== Lipids in whole blood of healthy humans by negative-mode LC-MS ==

Whole blood from healthy donors was extracted with cold methanol and profiled by reversed-phase liquid chromatography–mass spectrometry in negative ion mode. This mode favours acidic and anionic lipids such as free fatty acids, phosphatidylserines and phosphatidylinositols, and also detects zwitterionic phosphatidylethanolamines well. The donors served as the healthy reference group in a study of maple syrup urine disease, an inherited defect in branched-chain amino acid breakdown.

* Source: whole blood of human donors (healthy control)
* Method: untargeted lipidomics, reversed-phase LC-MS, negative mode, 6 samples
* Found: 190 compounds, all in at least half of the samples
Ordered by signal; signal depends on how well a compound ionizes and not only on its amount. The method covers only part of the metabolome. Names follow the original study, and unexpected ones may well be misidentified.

FA 16:0; FA 18:0; FA 18:1; PE 16:0_20:4; PS 18:0_20:4; PE O-16:1_22:4; FA 18:2; PE 16:0_18:2; PE 16:0_18:1; PS 18:0_18:1; PE 18:0_20:4; PE 18:1_20:4; PE 16:0_22:6; PI 18:0_20:4; PE O-18:1_22:4; PE O-16:1_20:4; PE 18:1_18:1; PE 18:0_18:1; LPS 18:0; FA 20:4; PE 18:1_18:2; PE O-18:2_22:5.
PE O-18:2_20:4; PS 18:0_22:4; PE O-18:1_18:1; PE O-18:1_22:5; LPE 18:1; PE O-16:1_18:1; PS 18:0_22:6; PS 18:0_22:5; LPE 18:0; PS 18:0_18:2; LPE O-16:1; FA 16:1; LPE O-18:1; PS 18:0_20:3; PS 18:0_18:0; FA 14:0; PE O-18:2_18:1; PE 16:0_16:1; FA 17:0; PS 18:0_20:2; PS 18:1_20:4; PE O-16:1_20:5.
PS 18:0_19:1; PS 16:0_18:0; PS 17:1_18:1; FA 15:0; PI 18:0_18:2; PS 17:1_16:0; PE 18:0_22:4; PA 16:0_18:2; PE 18:1_22:6; PE O-18:1_22:3; PA 18:0_18:1; PE O-16:1_20:3; LPE 18:2; FA 22:4; PE 18:0_22:5; FA 20:0; SPHP 18:1; PI 18:0_20:3; FA 18:3; PA 18:0_18:2; PE O-16:1_18:2; LPE O-18:2.
FA 24:0; LPE 22:4; PE 18:1_22:5; FA 20:3; PS O-18:0_22:4; PI 16:0_20:4; PI 16:0_18:2; LPI 18:0; PE O-17:1_20:4; PE O-18:3_20:4; PE 18:0_18:2; PS 16:0_18:1; GM1 42:1;O2; FA 22:0; FA 22:6; PE O-18:2_22:6; FA 22:5; FA 26:0; PS 17:0_18:1; PE 18:0_20:3; SPHP 18:0;O2; PS 24:0_20:4.
PE O-17:1_22:4; PI 18:1_20:4; PE 16:0_16:0; LPE 20:4; PE O-18:1_16:0; FA 20:1; PE O-18:1_20:2; PE O-22:2_20:4; FA 20:2; PS 24:0_18:1; PA 16:0_20:3; FA 17:1; PE 16:0_18:3; PE O-15:1_20:4; PA 16:0_18:0; FA 23:0; PE 18:1_20:1; PA 16:0_20:4; PE O-20:1_22:4; FA 25:0; PE 18:2_18:2; FA 20:5.
PE 22:2_18:2; LPA 18:0; PE O-17:1_18:1; LPE 22:6; PE 16:0_20:5; LPE 22:5; GM3 34:1;O2; PE 17:0_20:4; PI 18:0_22:4; PA 16:0_16:0; LPE 23:1; PE O-18:1_22:2; PS 18:1_18:2; PE 15:0_18:1; PE 25:1; FA 19:0; PS 16:0_20:4; PA O-18:1_20:4; PE O-17:1_22:5; PG 18:0_18:1; LPE 16:0; LPE 16:1.
FA 19:1; LPS 18:1; PE O-22:3_20:4; PI 18:0_22:5; PE O-24:2_20:4; FA 14:1; PE O-22:1_18:1; PS 18:2_20:4; PE O-24:2_18:2; PE 14:0_16:0; LPI 16:0; PI 16:0_16:1; PS 17:0_20:4; PE 17:0_18:2; FA 27:0; LPE O-17:1; PE O-18:3_22:6; LPS 16:0; PI 16:1_18:1; FA 22:1; PE O-24:2_18:1; LPE 20:3.
ST 34:1;O2; PE 18:0_20:1; PE 18:0; GD3 34:1;O2; PS O-38:4; PI 18:0_22:6; PA 18:1_20:4; PA 18:2_20:1; PE 17:1_20:4; PS 20:3_20:4; PS O-18:1_22:4; PS 20:4_20:4; FA 28:0; LPE 20:1; PE O-17:1_22:6; PS 20:4_22:6; PG 16:0_18:1; PS 16:0_16:0; LPA 18:1; PIP 18:0_20:4; PI 17:0_20:4; PE O-24:3_20:4.
PS O-18:1_22:5; PE 18:2_22:6; LPS 20:4; LPI 20:4; PS 16:0_18:2; LPE 14:0; PA 16:0_16:1; PA 16:0_22:6; FA 30:0; FA 16:2; LPE 15:0; FA 24:2; PE 14:0_20:4; PA 16:0_20:5.

Free palmitic, stearic and oleic acids lead the list, followed by arachidonate-containing PE and PS species and many ether-linked (plasmalogen-type) PE species, a pattern typical of red blood cell membranes, which dominate whole blood. Ionization efficiency differs strongly between lipid classes, so intensities are best compared within a class rather than across classes.